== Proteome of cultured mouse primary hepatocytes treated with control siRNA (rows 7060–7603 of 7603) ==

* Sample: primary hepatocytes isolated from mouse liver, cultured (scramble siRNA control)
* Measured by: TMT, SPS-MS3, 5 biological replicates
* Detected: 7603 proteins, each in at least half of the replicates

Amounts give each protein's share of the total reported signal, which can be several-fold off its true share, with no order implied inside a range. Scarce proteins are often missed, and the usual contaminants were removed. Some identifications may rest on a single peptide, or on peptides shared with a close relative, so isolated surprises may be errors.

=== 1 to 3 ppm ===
* RIKEN cDNA 2310009B15 gene (2310009B15Rik)
* RIKEN cDNA 2410002F23 gene (2410002F23Rik)
* Mth938 domain-containing protein (Aamdc)
* ATP-dependent translocase ABCB1 (Abcb1a)
* ATP-dependent translocase ABCB1 (Abcb1b)
* ATP-binding cassette sub-family C member 10 (Abcc10)
* Alpha/beta hydrolase domain-containing protein 17C (Abhd17c)
* Tyrosine-protein kinase ABL1 (Abl1)
* Acyl-Coenzyme A-binding domain-containing 4 (Acbd4)
* Activin receptor type-2A (Acvr2a)
* Adenosine deaminase (Ada)
* Adhesion G protein-coupled receptor L2 (Adgrl2)
* N(4)-(beta-N-acetylglucosaminyl)-L-asparaginase (Aga)
* Expressed sequence AI182371 (AI182371)
* Axin interactor, dorsalization-associated protein (Aida)
* Aldehyde dehydrogenase family 3 member B1 (Aldh3b1)
* tRNA (carboxymethyluridine(34)-5-O)-methyltransferase ALKBH8 (Alkbh8)
* Mineralization regulator ANKH (Ankh)
* Ankyrin repeat domain-containing protein 2 (Ankrd2)
* Ankyrin repeat domain-containing protein 33B (Ankrd33b)
* Ankyrin repeat and SAM domain-containing protein 4B (Anks4b)
* AP-5 complex subunit mu-1 (Ap5m1)
* DNA-(apurinic or apyrimidinic site) endonuclease 2 (Apex2)
* Gamma-secretase subunit APH-1A (Aph1a)
* Aprataxin and PNK-like factor (Aplf)
* Arf-GAP with Rho-GAP domain, ANK repeat and PH domain-containing protein 2 (Arap2)
* Amphiregulin (Areg)
* Rho GTPase-activating protein 23 (Arhgap23)
* Rho GTPase-activating protein 29 (Arhgap29)
* Rho GTPase-activating protein 32 (Arhgap32)
* Rho guanine nucleotide exchange factor 3 (Arhgef3)
* AT-rich interactive domain-containing protein 4B (Arid4b)
* ADP-ribosylation factor-like protein 13B (Arl13b)
* ADP-ribosylation factor-like protein 15 (Arl15)
* ADP-ribosylation factor-like protein 2-binding protein (Arl2bp)
* ADP-ribosylation factor-like protein 6-interacting protein 6 (Arl6ip6)
* LisH domain-containing protein ARMC9 (Armc9)
* Ankyrin repeat and SOCS box protein 13 (Asb13)
* Histone chaperone ASF1A (Asf1a)
* Putative Polycomb group protein ASXL2 (Asxl2)
* Sarcoplasmic/endoplasmic reticulum calcium ATPase 1 (Atp2a1)
* Plasma membrane calcium-transporting ATPase 4 (Atp2b4)
* Ataxin-1-like (Atxn1l)
* Vasopressin V1a receptor (Avpr1a)
* Uncharacterized protein C1orf122 homolog (B1ARW8)
* Beta-1,3-galactosyltransferase 1 (B3galt1)
* Beta-1,4-galactosyltransferase 7 (B4galt7)
* Beta-1,4-glucuronyltransferase 1 (B4gat1)
* Bcl-2-binding component 3 (Bbc3)
* BBSome-interacting protein 1 (Bbip1)
* B-cell CLL/lymphoma 7 protein family member C (Bcl7c)
* B-cell CLL/lymphoma 9-like protein (Bcl9l)
* Biogenesis of lysosome-related organelles complex 1 subunit 2 (Bloc1s2)
* Golgin-45 (Blzf1)
* Bone morphogenetic protein receptor type-2 (Bmpr2)
* BLOC-1-related complex subunit 6 (Borcs6)
* BLOC-1-related complex subunit 7 (Borcs7)
* BTB/POZ domain-containing protein 1 (Btbd1)
* Probetacellulin (Btc)
* Caspase recruitment domain-containing protein 10 (Card10)
* E3 ubiquitin-protein ligase CBL-C (Cblc)
* Coiled-coil domain-containing protein 174 (Ccdc174)
* Coiled-coil domain-containing 71-like (Ccdc71l)
* Coiled-coil domain-containing protein 85B (Ccdc85b)
* Protein Daple (Ccdc88c)
* G1/S-specific cyclin-E1 (Ccne1)
* Cyclin-L2 (Ccnl2)
* Cadherin-related family member 5 (Cdhr5)
* Cell death-inducing p53-target protein 1 (Cdip1)
* Cyclin-dependent kinase-like 2 (Cdkl2)
* Cyclin-dependent kinase inhibitor 1 (Cdkn1a)
* CDKN2AIP N-terminal-like protein (Cdkn2aipnl)
* Chymotrypsin-like elastase family member 1 (Cela1)
* Histone H3-like centromeric protein A (Cenpa)
* Centrosomal protein of 131 kDa (Cep131)
* Centrosomal protein of 135 kDa (Cep135)
* Centrosome-associated protein 350 (Cep350)
* Centrosomal protein of 97 kDa (Cep97)
* Carboxylic ester hydrolase (Ces2b)
* Cilia- and flagella-associated protein 298 (Cfap298)
* Cilia- and flagella-associated protein 36 (Cfap36)
* Cilia- and flagella-associated protein 91 (Cfap91)
* Complement factor H-related 2 (Cfhr2)
* CASP8 and FADD-like apoptosis regulator (Cflar)
* E3 ubiquitin-protein ligase CHFR (Chfr)
* Chondroitin sulfate synthase 2 (Chpf)
* Hexosyltransferase (Chpf2)
* Chondroitin sulfate synthase 3 (Chsy3)
* CDKN1A-interacting zinc finger protein 1 (Ciz1)
* Dual specificity protein kinase CLK3 (Clk3)
* COX assembly mitochondrial protein homolog (Cmc1)
* Cytochrome c oxidase assembly factor 8 (Coa8)
* Collagen alpha-1(I) chain (Col1a1)
* Collectin-12 (Colec12)
* Ceramide-1-phosphate transfer protein (Cptp)
* Protein crumbs homolog 3 (Crb3)
* Cyclic AMP-responsive element-binding protein 3-like protein 3 (Creb3l3)
* Cryptochrome-1 (Cry1)
* CTD small phosphatase-like protein 2 (Ctdspl2)
* Protein CUSTOS (Custos)
* C-X-C motif chemokine 16 (Cxcl16)
* C-X-C motif chemokine 9 (Cxcl9)
* Cytochrome P450, family 2, subfamily d, polypeptide 40 (Cyp2d40)
* Vitamin D 25-hydroxylase (Cyp2r1)
* DDB1 and CUL4-associated factor 4 (Dcaf4)
* DDB1- and CUL4-associated factor 6 (Dcaf6)
* DCN1-like protein 2 (Dcun1d2)
* DCN1-like protein 3 (Dcun1d3)
* DCN1-like protein 4 (Dcun1d4)
* DENN domain-containing protein 5A (Dennd5a)
* Derlin-3 (Derl3)
* Protein DGCR6 (Dgcr6)
* Dynein axonemal assembly factor 9 (Dnaaf9)
* DnaJ homolog subfamily C member 12 (Dnajc12)
* DnaJ homolog subfamily C member 24 (Dnajc24)
* Deoxyribonuclease-2-alpha (Dnase2)
* DNA damage-regulated autophagy modulator protein 2 (Dram2)
* tRNA-uridine aminocarboxypropyltransferase 1 (Dtwd1)
* Protein-lysine N-methyltransferase EEF2KMT (Eef2kmt)
* Eukaryotic translation initiation factor 2-alpha kinase 1 (Eif2ak1)
* Eukaryotic translation initiation factor 4E-binding protein 1 (Eif4ebp1)
* BRCA2-interacting transcriptional repressor EMSY (Emsy)
* Protein enabled homolog (Enah)
* Ectonucleotide pyrophosphatase/phosphodiesterase family member 5 (Enpp5)
* Band 4.1-like protein 1 (Epb41l1)
* DNA excision repair protein ERCC-6 (Ercc6)
* Protein eva-1 homolog A (Eva1a)
* Envoplakin (Evpl)
* Proteinase-activated receptor 1 (F2r)
* Family with sequence similarity 104, member A (Fam104a)
* Protein FAM219B (Fam219b)
* Protein FAM76B (Fam76b)
* FAST kinase domain-containing protein 1, mitochondrial (Fastkd1)
* Fibrillin-1 (Fbn1)
* F-box only protein 34 (Fbxo34)
* F-box only protein 46 (Fbxo46)
* F-box only protein 9 (Fbxo9)
* Protein adenylyltransferase FICD (Ficd)
* Peptidyl-prolyl cis-trans isomerase FKBP10 (Fkbp10)
* Choline/ethanolamine transporter FLVCR2 (Flvcr2)
* Protein FMC1 homolog (Fmc1)
* FERM domain-containing protein 4B (Frmd4b)
* FERM domain-containing protein 6 (Frmd6)
* Frizzled-7 (Fzd7)
* GAS2-like protein 1 (Gas2l1)
* Intron Large complex component GCFC2 (Gcfc2)
* Glucose-fructose oxidoreductase domain-containing protein 2 (Gfod2)
* Gametogenetin-binding protein 2 (Ggnbp2)
* Glutathione hydrolase 6 (Ggt6)
* Gastrokine-1 (Gkn1)
* Glycosyltransferase 8 domain-containing protein 1 (Glt8d1)
* Predicted gene 29609 (Gm29609)
* Predicted gene, 50478 (Gm50478)
* GEM-interacting protein (Gmip)
* Golgi membrane protein 1 (Golm1)
* Vasculin-like protein 1 (Gpbp1l1)
* Protein GPR108 (Gpr108)
* G-protein-coupled receptor 182 (Gpr182)
* Protein Aster-C (Gramd1c)
* Protein C10 (Grcc10)
* Beta-adrenergic receptor kinase 1 (Grk2)
* General transcription factor II-I repeat domain-containing protein 1 (Gtf2ird1)
* Histone H2A type 2-B (H2ac21)
* Hydroxyacylglutathione hydrolase-like protein (Haghl)
* HAUS augmin-like complex subunit 4 (Haus4)
* HAUS augmin-like complex, subunit 6 (Haus6)
* Histone deacetylase 8 (Hdac8)
* High mobility group nucleosome-binding domain-containing protein 3 (Hmgn3)
* Homer protein homolog 3 (Homer3)
* Heat shock factor protein 2 (Hsf2)
* Heat shock 70 kDa protein 1A (Hspa1a)
* Interferon-activable protein 204 (Ifi204)
* Interferon gamma receptor 1 (Ifngr1)
* Intraflagellar transport protein 22 homolog (Ift22)
* Intraflagellar transport protein 25 homolog (Ift25)
* Immunoglobulin heavy variable 5-16 (Ighv5-16)
* Interleukin-18-binding protein (Il18bp)
* Inhibitor of growth protein 2 (Ing2)
* Inhibitor of growth protein 4 (Ing4)
* Inhibitor of growth protein 5 (Ing5)
* SOSS complex subunit C (Inip)
* Chromatin-remodeling ATPase INO80 (Ino80)
* INO80 complex subunit C (Ino80c)
* Inositol polyphosphate multikinase (Ipmk)
* Interleukin-1 receptor-associated kinase 1 (Irak1)
* Interleukin-1 receptor-associated kinase-like 2 (Irak2)
* Insulin receptor substrate 2 (Irs2)
* Integrin alpha-7 (Itga7)
* Integrin beta-1-binding protein 1 (Itgb1bp1)
* Bifunctional peptidase and (3S)-lysyl hydroxylase Jmjd7 (Jmjd7)
* Katanin p80 WD40 repeat-containing subunit B1 (Katnb1)
* Kelch repeat and BTB domain-containing protein 2 (Kbtbd2)
* Kelch repeat and BTB domain-containing protein 4 (Kbtbd4)
* BTB/POZ domain-containing protein KCTD3 (Kctd3)
* BTB/POZ domain-containing protein KCTD9 (Kctd9)
* Kinesin-like protein KIFC3 (Kifc3)
* Krueppel-like factor 13 (Klf13)
* Kelch domain-containing protein 2 (Klhdc2)
* Kelch-like protein 20 (Klhl20)
* Low-density lipoprotein receptor class A domain-containing protein 3 (Ldlrad3)
* Leptin receptor gene-related protein (Leprot)
* Leptin receptor overlapping transcript-like 1 (Leprotl1)
* Galectin-2 (Lgals2)
* DNA ligase 1 (Lig1)
* Protein lin-54 homolog (Lin54)
* Lethal(2) giant larvae protein homolog 1 (Llgl1)
* LIM and cysteine-rich domains protein 1 (Lmcd1)
* LON peptidase N-terminal domain and RING finger protein 3 (Lonrf3)
* Lysophosphatidic acid receptor 6 (Lpar6)
* LRAT domain-containing 1 (Lratd2)
* Low-density lipoprotein receptor-related protein 4 (Lrp4)
* Low-density lipoprotein receptor-related protein (Lrp6)
* Tumor necrosis factor receptor superfamily member 3 (Ltbr)
* Lysosomal-trafficking regulator (Lyst)
* Leucine zipper putative tumor suppressor 2 (Lzts2)
* Leucine zipper putative tumor suppressor 3 (Lzts3)
* MAP kinase-activating death domain protein (Madd)
* Microtubule-associated protein 1B (Map1b)
* Mitogen-activated protein kinase kinase kinase kinase 4 (Map4k4)
* Microtubule-associated serine/threonine-protein kinase 3 (Mast3)
* MAU2 chromatid cohesion factor homolog (Mau2)
* MAP3K12-binding inhibitory protein 1 (Mbip)
* Metallo-beta-lactamase domain-containing protein 1 (Mblac1)
* Membrane-bound transcription factor site-1 protease (Mbtps1)
* Membrane-bound transcription factor site-2 protease (Mbtps2)
* Multiple coagulation factor deficiency protein 2 homolog (Mcfd2)
* DNA replication licensing factor MCM7 (Mcm7)
* NAD-dependent malic enzyme, mitochondrial (Me2)
* Mediator of RNA polymerase II transcription subunit 12-like protein (Med12l)
* Mediator of RNA polymerase II transcription subunit 13 (Med13)
* Mediator of RNA polymerase II transcription subunit 30 (Med30)
* Tyrosine-protein kinase Mer (Mertk)
* Probable methyltransferase-like protein 25 (Mettl25)
* tRNA N(3)-cytidine methyltransferase METTL6 (Mettl6)
* Microfibril-associated glycoprotein 3 (Mfap3)
* Major facilitator superfamily domain-containing protein 10 (Mfsd10)
* Major facilitator superfamily domain-containing protein 8 (Mfsd8)
* Major facilitator superfamily domain-containing protein 9 (Mfsd9)
* E3 ubiquitin-protein ligase MGRN1 (Mgrn1)
* E3 ubiquitin-protein ligase Midline-1 (Mid1)
* Mesoderm induction early response protein 3 (Mier3)
* Makorin, ring finger protein 2, opposite strand (Mkrn2os)
* Molybdopterin synthase catalytic subunit (Mocs2)
* Vacuolar fusion protein MON1 homolog B (Mon1b)
* Myelin protein zero-like protein 2 (Mpzl2)
* MORF4 family-associated protein 1 (Mrfap1)
* ATP synthase F(0) complex subunit 8 (Mtatp8)
* Myotubularin-related protein 12 (Mtmr12)
* Phosphatidylinositol-3,5-bisphosphate 3-phosphatase MTMR3 (Mtmr3)
* NADH-ubiquinone oxidoreductase chain 4L (Mtnd4l)
* Myosin-4 (Myh4)
* Myosin-6 (Myh6)
* Myoferlin (Myof)
* NEDD4-binding protein 3 (N4bp3)
* Baculoviral IAP repeat-containing protein 1b (Naip2)
* N-acyl-phosphatidylethanolamine-hydrolyzing phospholipase D (Napepld)
* Nuclear prelamin A recognition factor (Narf)
* N-acetyltransferase 8 (GCN5-related) family member 4 (Nat8f4)
* Neurobeachin-like protein 2 (Nbeal2)
* Nuclear receptor coactivator 1 (Ncoa1)
* Nuclear distribution protein nudE homolog 1 (Nde1)
* Nectin-3 (Nectin3)
* Serine/threonine-protein kinase Nek8 (Nek8)
* Nuclear envelope integral membrane protein 1 (Nemp1)
* Nuclear factor of activated T-cells c1 isoform IA-IXL (Nfatc1)
* Non-homologous end-joining factor 1 (Nhej1)
* Nuclear receptor subfamily 1 group D member 1 (Nr1d1)
* Nuclear receptor 2C2-associated protein (Nr2c2ap)
* Neuregulin 1 (Nrg1)
* 5'(3')-deoxyribonucleotidase, mitochondrial (Nt5m)
* Cytosolic Fe-S cluster assembly factor NUBP2 (Nubp2)
* Diphosphoinositol polyphosphate phosphohydrolase 1 (Nudt3)
* Outer dense fiber protein 2 (Odf2)
* Origin recognition complex subunit 5 (Orc5)
* Oxysterol-binding protein-related protein 3 (Osbpl3)
* Oxidative stress-induced growth inhibitor 1 (Osgin1)
* Ig lambda-1 chain C region (P01843)
* P2R1A-PPP2R2A-interacting phosphatase regulator 1 (Pabir1)
* Polyadenylate-binding protein-interacting protein 2 (Paip2)
* Pyruvate dehydrogenase phosphatase regulatory subunit, mitochondrial (Pdpr)
* All trans-polyprenyl-diphosphate synthase PDSS1 (Pdss1)
* Period circadian protein homolog 1 (Per1)
* Glucose 1,6-bisphosphate synthase (Pgm2l1)
* PHD finger protein 14 (Phf14)
* PHD finger protein 6 (Phf6)
* Pleckstrin homology-like domain family A member 3 (Phlda3)
* E3 SUMO-protein ligase PIAS1 (Pias1)
* Polycystin-2 (Pkd2)
* Phospholipase A1 member A (Pla1a)
* Group XIIA secretory phospholipase A2 (Pla2g12a)
* Pleckstrin homology domain-containing family A member 1 (Plekha1)
* Pleckstrin homology domain-containing family M member 1 (Plekhm1)
* Polyisoprenoid diphosphate/phosphate phosphohydrolase PLPP6 (Plpp6)
* Plexin-A1 (Plxna1)
* PMS1 homolog 1, mismatch repair system component (Pms1)
* DNA-directed RNA polymerase I subunit RPA12 (Polr1h)
* DNA-directed RNA polymerase III subunit RPC7 (Polr3g)
* DNA-directed RNA polymerase III subunit RPC10 (Polr3k)
* Ribonuclease P/MRP protein subunit POP5 (Pop5)
* Protection of telomeres protein 1 (Pot1)
* Peroxisome proliferator-activated receptor gamma coactivator-related protein 1 (Pprc1)
* Proline-rich acidic protein 1 (Prap1)
* Serine/threonine-protein kinase D2 (Prkd2)
* Serine/threonine-protein kinase D3 (Prkd3)
* Proline and serine-rich protein 2 (Proser2)
* Proline-rich protein 12 (Prr12)
* Transmembrane gamma-carboxyglutamic acid protein 2 (Prrg2)
* Peroxiredoxin-like 2C (Prxl2c)
* Proteasome assembly chaperone 4 (Psmg4)
* Prostaglandin G/H synthase 1 (Ptgs1)
* Protein tyrosine phosphatase type IVA 2 (Ptp4a2)
* Tyrosine-protein phosphatase non-receptor type 14 (Ptpn14)
* Tyrosine-protein phosphatase non-receptor type 4 (Ptpn4)
* 6-pyruvoyl tetrahydrobiopterin synthase (Pts)
* tRNA pseudouridine(38/39) synthase (Pus3)
* PX domain-containing protein kinase-like protein (Pxk)
* Coiled-coil domain-containing protein R3HCC1L (R3hcc1l)
* Ras-related protein Rab-20 (Rab20)
* Rab9 effector protein with kelch motifs (Rabepk)
* UV excision repair protein RAD23 homolog A (Rad23a)
* Rap1 GTPase-activating protein 2 (Rap1gap2)
* Retinoblastoma-associated protein (Rb1)
* RNA-binding protein 48 (Rbm48)
* RCC1 domain-containing protein 1 (Rccd1)
* CAAX prenyl protease 2 (Rce1)
* Rho-related GTP-binding protein RhoF (Rhof)
* E3 ubiquitin-protein ligase RING1 (Ring1)
* Ribosomal oxygenase 1 (Riox1)
* Rearranged L-myc fusion sequence (Rlf)
* RNA ligase 1 (Rlig1)
* Ribonuclease H1 (Rnaseh1)
* Ribonuclease T2-B (Rnaset2b)
* E3 ubiquitin-protein ligase Arkadia (Rnf111)
* E3 ubiquitin-protein ligase RNF125 (Rnf125)
* E3 ubiquitin-protein ligase RNF126 (Rnf126)
* E3 ubiquitin-protein ligase RNF216 (Rnf216)
* Ribonuclease P protein subunit p21 (Rpp21)
* Ribonuclease P protein subunit p25-like protein (Rpp25l)
* Ras-responsive element-binding protein 1 (Rreb1)
* Replication termination factor 2 (Rtf2)
* RUN domain-containing protein 1 (Rundc1)
* AP-4 complex accessory subunit RUSC2 (Rusc2)
* Retinoic acid receptor RXR-alpha (Rxra)
* SAM and SH3 domain-containing protein 1 (Sash1)
* Succinate dehydrogenase assembly factor 4, mitochondrial (Sdhaf4)
* Protein transport protein Sec61 subunit alpha isoform 2 (Sec61a2)
* Selenoprotein H (Selenoh)
* Semaphorin-3E (Sema3e)
* Sentrin-specific protease 8 (Senp8)
* Small EDRK-rich factor 1 (Serf1)
* Serpin B8 (Serpinb8)
* R86 (Serpinb9b)
* Phosphatidylcholine:ceramide cholinephosphotransferase 2 (Sgms2)
* Small G protein signaling modulator 3 (Sgsm3)
* SH2 domain-containing protein 4A (Sh2d4a)
* Sharpin (Sharpin)
* SH3KBP1-binding protein 1 (Shkbp1)
* E3 ubiquitin-protein ligase SHPRH (Shprh)
* Signal-induced proliferation-associated 1-like protein 2 (Sipa1l2)
* Histone RNA hairpin-binding protein (Slbp)
* Solute carrier family 12 member 9 (Slc12a9)
* Sodium-dependent phosphate transport protein 3 (Slc17a2)
* Probable small intestine urate exporter (Slc17a4)
* Reduced folate transporter (Slc19a1)
* Thiamine transporter 1 (Slc19a2)
* Organic cation/carnitine transporter 2 (Slc22a5)
* Brain mitochondrial carrier protein 1 (Slc25a14)
* Solute carrier family 25 member 47 (Slc25a47)
* Sodium-independent sulfate anion transporter (Slc26a11)
* Zinc transporter ZIP1 (Slc39a1)
* Zinc transporter ZIP6 (Slc39a6)
* Zinc transporter ZIP9 (Slc39a9)
* Proton-coupled folate transporter (Slc46a1)
* Multidrug and toxin extrusion protein 1 (Slc47a1)
* Sodium-dependent multivitamin transporter (Slc5a6)
* SWI/SNF-related matrix-associated actin-dependent regulator of chromatin subfamily A-like protein 1 (Smarcal1)
* SWI/SNF-related matrix-associated actin-dependent regulator of chromatin subfamily D member 1 (Smarcd1)
* Structural maintenance of chromosomes protein 4 (Smc4)
* Single-pass membrane and coiled-coil domain-containing protein 4 (Smco4)
* Sphingomyelin phosphodiesterase 3 (Smpd3)
* Alpha-synuclein (Snca)
* Smad nuclear-interacting protein 1 (Snip1)
* U11/U12 small nuclear ribonucleoprotein 48 kDa protein (Snrnp48)
* Sorting nexin-16 (Snx16)
* Suppressor of tumorigenicity 7 protein-like (St7l)
* StAR-related lipid transfer protein 3 (Stard3)
* STARD3 N-terminal-like protein (Stard3nl)
* Serine/threonine-protein kinase 17B (Stk17b)
* Syntaxin-6 (Stx6)
* Pre-mRNA-splicing factor SYF2 (Syf2)
* Transcriptional adapter (Tada2b)
* TATA box-binding protein-associated factor RNA polymerase I subunit A (Taf1a)
* TAF5-like RNA polymerase II p300/CBP-associated factor-associated factor 65 kDa subunit 5L (Taf5l)
* T-cell activation GTPase-activating protein 1 (Tagap1)
* Transgelin (Tagln)
* TBC1 domain family member 20 (Tbc1d20)
* TBC1 domain family member 25 (Tbc1d25)
* TRPM8 channel-associated factor 1 (Tcaf1)
* Trichohyalin (Tchh)
* Transcobalamin-2 (Tcn2)
* Terminal nucleotidyltransferase 5A (Tent5a)
* Testis-expressed protein 30 (Tex30)
* Peroxynitrite isomerase THAP4 (Thap4)
* Thrombospondin-4 (Thbs4)
* THO complex subunit 2-like (Thoc2l)
* Tight junction-associated protein 1 (Tjap1)
* TLE family member 5 (Tle5)
* Serine/threonine-protein kinase tousled-like 1 (Tlk1)
* Protein TMED8 (Tmed8)
* Transmembrane protein 104 (Tmem104)
* Transmembrane protein 134 (Tmem134)
* Transmembrane protein 161A (Tmem161a)
* Transmembrane protein 176B (Tmem176b)
* Transmembrane protein 184C (Tmem184c)
* Transmembrane protein 234 (Tmem234)
* Transmembrane protein 243, mitochondrial (Tmem243)
* Transmembrane protein 248 (Tmem248)
* Transmembrane protein 254 (Tmem254)
* DGAT1/2-independent enzyme synthesizing storage lipids (Tmem68)
* Transmembrane protein 94 (Tmem94)
* Tumor necrosis factor alpha-induced protein 8-like protein 1 (Tnfaip8l1)
* Protein Tob1 (Tob1)
* TOG array regulator of axonemal microtubules protein 1 (Togaram1)
* Torsin-3A (Tor3a)
* Trafficking protein particle complex subunit 2 (Trappc2)
* E3 ubiquitin-protein ligase TRIM8 (Trim8)
* tRNA (adenine(37)-N6)-methyltransferase (Trmo)
* tRNA (uracil-5-)-methyltransferase homolog B (Trmt2b)
* tRNA-splicing endonuclease subunit Sen15 (Tsen15)
* Tetratricopeptide repeat protein 14 (Ttc14)
* Tetratricopeptide repeat protein 9C (Ttc9c)
* TELO2-interacting protein 1 homolog (Tti1)
* Tubulin epsilon chain (Tube1)
* Thymidylate synthase (Tyms)
* tRNA wybutosine-synthesizing protein 5 (Tyw5)
* Ubiquitin-conjugating enzyme E2 A (Ube2a)
* Ubiquitin-conjugating enzyme E2 D1 (Ube2d1)
* Ubiquitin-like protein 3 (Ubl3)
* Putative E3 ubiquitin-protein ligase UBR7 (Ubr7)
* Ubiquitin domain-containing protein 1 (Ubtd1)
* Netrin receptor UNC5B (Unc5b)
* Ubiquitin-related modifier 1 (Urm1)
* Ubiquitin carboxyl-terminal hydrolase 20 (Usp20)
* Ubiquitin-specific peptidase 35 (Usp35)
* Villin-1 (Vil1)
* Vacuolar protein sorting-associated protein 26C (Vps26c)
* WD repeat-containing protein 89 (Wdr89)
* WD repeat, SAM and U-box domain-containing protein 1 (Wdsub1)
* Wee1-like protein kinase (Wee1)
* Exportin-6 (Xpo6)
* Carbohydrate deacetylase (Ydjc)
* Zinc finger and BTB domain-containing 16 (Zbtb16)
* Zinc finger and BTB domain-containing 40 (Zbtb40)
* Zinc finger and BTB domain-containing protein 41 (Zbtb41)
* Probable ribonuclease ZC3H12C (Zc3h12c)
* Zinc finger CCHC domain-containing protein 24 (Zcchc24)
* rRNA N(6)-adenosine-methyltransferase ZCCHC4 (Zcchc4)
* Palmitoyltransferase ZDHHC6 (Zdhhc6)
* Zinc finger E-box-binding homeobox 1 (Zeb1)
* Zinc finger protein 217 (Zfp217)
* Zinc finger protein 407 (Zfp407)
* Zinc finger protein 62 (Zfp62)
* Zinc finger protein 871 (Zfp871)
* Zinc finger protein with KRAB and SCAN domains 1 (Zkscan1)
* Zinc finger MYM-type protein 3 (Zmym3)
* Zinc finger protein 131 (Znf131)
* Zinc finger protein 148 (Znf148)
* Zinc finger protein 263 (Znf263)
* Zinc finger protein 276 (Znf276)
* Zinc finger protein 280C (Znf280c)
* Zinc finger protein 280D (Znf280d)
* Zinc finger protein 335 (Znf335)
* Zinc finger protein 346 (Znf346)
* Zinc finger protein 652 (Znf652)
* Zinc finger protein 771 (Znf771)
* Zinc finger HIT domain-containing protein 1 (Znhit1)

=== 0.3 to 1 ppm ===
* Alpha-2-macroglobulin-P (A2m)
* Adipose-secreted signaling protein (Adissp)
* Breast cancer metastasis-suppressor 1 homolog (Brms1)
* N-acetylneuraminate (7)9-O-acetyltransferase (Casd1)
* Coiled-coil domain-containing protein 117 (Ccdc117)
* Centrosomal protein 20 (Cep20)
* Centrosomal protein of 41 kDa (Cep41)
* Decreased expression in renal and prostate cancer protein (Derpc)
* Diacylglycerol kinase (Dgkh)
* Dual serine/threonine and tyrosine protein kinase (Dstyk)
* Cytoplasmic dynein 2 intermediate chain 1 (Dync2i1)
* Cytoplasmic dynein 2 intermediate chain 2 (Dync2i2)
* Endosome-associated-trafficking regulator 1 (Entr1)
* Glutamyl-tRNA(Gln) amidotransferase subunit C, mitochondrial (Gatc)
* G patch domain-containing protein 2-like (Gpatch2l)
* GPN-loop GTPase 2 (Gpn2)
* G-protein-signaling modulator 1 (Gpsm1)
* Gasdermin-E (Gsdme)
* Protein GUCD1 (Gucd1)
* Zinc finger protein 40 (Hivep1)
* BLOC-2 complex member HPS6 (Hps6)
* Heat shock factor protein 1 (Hsf1)
* Little elongation complex subunit 2 (Ice2)
* Interferon-induced transmembrane protein 3 (Ifitm3)
* Interleukin-17 receptor A (Il17ra)
* Inhibin beta A chain (Inhba)
* Interferon regulatory factor 5 (Irf5)
* Lysine-specific demethylase 6A (Kdm6a)
* Kinesin-like protein KIF21B (Kif21b)
* DNA ligase 4 (Lig4)
* DNA replication licensing factor MCM3 (Mcm3)
* Myb/SANT-like DNA-binding domain-containing protein 4 (Msantd4)
* Metal regulatory transcription factor 1 (Mtf1)
* Nuclear factor erythroid 2-related factor 2 (Nfe2l2)
* Nucleotide-binding oligomerization domain-containing protein 1 (Nod1)
* Nurim (Nrm)
* Uridine diphosphate glucose pyrophosphatase NUDT14 (Nudt14)
* 2'-5'-oligoadenylate synthase 3 (Oas3)
* Ubiquitin thioesterase OTUB2 (Otub2)
* E3 ubiquitin-protein ligase pellino homolog 3 (Peli3)
* PH domain leucine-rich repeat-containing protein phosphatase 2 (Phlpp2)
* Pleckstrin homology domain-containing family G member 2 (Plekhg2)
* Uncharacterized protein KIAA1143 homolog (Q8K039)
* Rap guanine nucleotide exchange factor (GEF) 6 (Rapgef6)
* RE1-silencing transcription factor (Rest)
* E3 ubiquitin-protein ligase RNF166 (Rnf166)
* E3 ubiquitin-protein ligase RING2 (Rnf2)
* Roundabout homolog 1 (Robo1)
* Diamine acetyltransferase 1 (Sat1)
* Secretion-regulating guanine nucleotide exchange factor (Sergef)
* Smoothelin-like protein 2 (Smtnl2)
* U11/U12 small nuclear ribonucleoprotein 35 kDa protein (Snrnp35)
* Sorting nexin-29 (Snx29)
* Protein phosphatase Slingshot homolog 1 (Ssh1)
* Serine/threonine-protein kinase 10 (Stk10)
* KICSTOR complex protein SZT2 (Szt2)
* Telomeric repeat-binding factor 1 (Terf1)
* Rho guanine nucleotide exchange factor TIAM2 (Tiam2)
* Mitochondrial import inner membrane translocase subunit Tim8 B (Timm8b)
* Transmembrane channel-like protein 7 (Tmc7)
* Cellular tumor antigen p53 (Tp53)
* Probable tRNA (uracil-O(2)-)-methyltransferase (Trmt44)
* Tetratricopeptide repeat protein 32 (Ttc32)
* Ubiquinol-cytochrome c reductase complex assembly factor 5 (Uqcc5)
* Zinc finger and BTB domain-containing protein 7B (Zbtb7b)
* Zinc finger and BTB domain-containing protein 9 (Zbtb9)
* AN1-type zinc finger protein 3 (Zfand3)
* U2 small nuclear ribonucleoprotein auxiliary factor 35 kDa subunit-related protein 2 (Zrsr2)